Title: Hippocampal proteome of aged male mice after injection of young-plasma small extracellular vesicles

The study asks whether vesicles circulating in young blood can account for the rejuvenating effects seen in heterochronic parabiosis. Small extracellular vesicles were isolated from the plasma of 2-month-old male mice and injected intravenously into 21-month-old male C57BL/6J mice seven times over two weeks; control mice received PBS. The hippocampus was then dissected and its proteins compared between groups by iTRAQ. The authors propose that microRNAs carried by the vesicles raise PGC-1α and mitochondrial function.

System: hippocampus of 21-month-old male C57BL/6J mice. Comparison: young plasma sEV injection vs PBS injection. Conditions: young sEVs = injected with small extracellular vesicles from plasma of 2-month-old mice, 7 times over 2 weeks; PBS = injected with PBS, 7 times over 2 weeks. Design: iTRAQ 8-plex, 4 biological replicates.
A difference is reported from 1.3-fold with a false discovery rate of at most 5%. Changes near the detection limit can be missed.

Of 3405 proteins tested, 11 were higher and 1 lower in “young sEVs” than in “PBS”.

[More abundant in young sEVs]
• Htatsf1, 17S U2 SnRNP complex component HTATSF1 [Q8BGC0]: 4.6×, 4/4 agree
• Adgrl2, Adhesion G protein-coupled receptor L2 [Q8JZZ7]: 4.3×, 4/4 agree
• Plekha7, Pleckstrin homology domain-containing family A member 7 [Q3UIL6]: 3.2×, 4/4 agree
• Bgn, Biglycan [P28653]: 2.5×, 4/4 agree
• Rbm27, RNA-binding protein 27 [Q5SFM8]: 2.3×, 4/4 agree
• Lnpep, Leucyl-cystinyl aminopeptidase [Q8C129]: 2.2×, 4/4 agree
• Kcna3, Potassium voltage-gated channel subfamily A member 3 [P16390]: 1.9×, 4/4 agree
• Creld1, Protein disulfide isomerase Creld1 [Q91XD7]: 1.7×, 4/4 agree
• Bola2, BolA-like protein 2 [Q8BGS2]: 1.6×, 4/4 agree
• Pllp, Plasmolipin [Q9DCU2]: 1.6×, 4/4 agree
• Rab30, Ras-related protein Rab-30 [Q923S9]: 1.6×, 4/4 agree

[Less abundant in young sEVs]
• Rad21, Double-strand-break repair protein rad21 homolog [Q61550]: 2.2×, 4/4 agree

The changed proteins share no obvious pathway. They include the cohesin subunit RAD21, which is lower, and the myelin proteolipid plasmolipin and the Kv1.3 channel subunit KCNA3, which are higher.